# dkc-1 (Putative H/ACA ribonucleoprotein complex subunit 4) in Caenorhabditis elegans

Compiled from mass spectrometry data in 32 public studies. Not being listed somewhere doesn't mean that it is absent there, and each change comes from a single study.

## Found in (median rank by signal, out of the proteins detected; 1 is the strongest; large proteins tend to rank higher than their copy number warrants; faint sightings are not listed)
gonad: rank 110 of 2500 (1 study)
young adult: rank 210 of 3000 (4 studies, 100 to 230)
germline: rank 120 of 720 (1 study)
whole body: rank 340 of 5100 (8 studies, middle half 290 to 840)
whole animal: rank 330 of 4700 (4 studies, 220 to 450)
L4 larva: rank 330 of 3800 (2 studies, 310 to 340)
whole organism: rank 380 of 4100 (6 studies, 230 to 660)
gravid adult: rank 440 of 3400 (1 study)
adult worm: rank 410 of 2100 (1 study)
larva: rank 770 of 3300 (1 study)
intestine: rank 660 of 2100 (1 study)
embryo: rank 870 of 1900 (1 study)
dauer larva: rank 1300 of 3100 (1 study)

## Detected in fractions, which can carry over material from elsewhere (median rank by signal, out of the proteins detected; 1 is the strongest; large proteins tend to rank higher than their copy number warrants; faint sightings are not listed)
whole animal, insoluble fraction: rank 200 of 3900 (1 study)
whole animal, polysomes: rank 210 of 2900 (1 study)
L4 larva, mitochondria: rank 570 of 5900 (1 study)
whole-animal lysate, soluble fraction: rank 1100 of 4000 (1 study)

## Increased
adult day 10 vs adult day 5 [single whole adult Caenorhabditis elegans worms]: 2.1-fold (n=10)
added Hsp16.2 vs no added chaperone [insoluble fraction of lysate from non-synchronized hsp-17 deletion Caenorhabditis elegans heated at 37 °C]: 9.7-fold (n=4)
added Sip1 vs no added chaperone [insoluble fraction of lysate from non-synchronized hsp-17 deletion Caenorhabditis elegans heated at 37 °C]: 2.3-fold (n=4)
ncl-1 RNAi vs control RNAi at adult day 6 [whole adult Caenorhabditis elegans worms fed E. coli HT115]: 1.9-fold (n=5)
ncl-1 RNAi vs control RNAi at adult day 12 [whole adult Caenorhabditis elegans worms fed E. coli HT115]: 2.5-fold (n=5)

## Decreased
adult day 10 vs adult day 1 [single whole adult Caenorhabditis elegans worms]: 2.3-fold (n=10)
adult day 5 vs adult day 1 [single whole adult Caenorhabditis elegans worms]: 5.3-fold (n=11)
GCN1 mutant vs wild type, young [polysome fraction of Caenorhabditis elegans]: 1.7-fold (n=3)
day 6 vs day 0, wild type [insoluble protein aggregates from Caenorhabditis elegans]: 3.3-fold (n=3)
day 5 vs day 1 of adulthood, wild type [whole adult C. elegans worms]: 3.6-fold (n=4)
day 15 vs day 1 of adulthood, wild type [whole adult C. elegans worms]: 2.6-fold (n=4)
adult day 12 vs adult day 2, both control RNAi [whole adult Caenorhabditis elegans worms fed E. coli HT115]: 1.8-fold (n=5)
200 µg/mL silica nanoparticles vs water mock control [whole 4-day-old adult Caenorhabditis elegans EG1285 unc-47p::GFP GABAergic reporter worms]: 1.7-fold (n=6)

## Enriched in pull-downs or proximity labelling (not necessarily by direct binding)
unmodified C RNA bait vs beads only [streptavidin bead pull-downs from gravid adult Caenorhabditis elegans lysate]: 37-fold (n=3)

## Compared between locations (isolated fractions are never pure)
gonad vs intestine, single-worm tissue [Caenorhabditis elegans]: 9.5-fold higher (n=6)
gonad vs intestine, tissue pooled from five worms [Caenorhabditis elegans]: 4-fold higher (n=4)
gonad vs intestine [Caenorhabditis elegans]: 11-fold higher (n=3)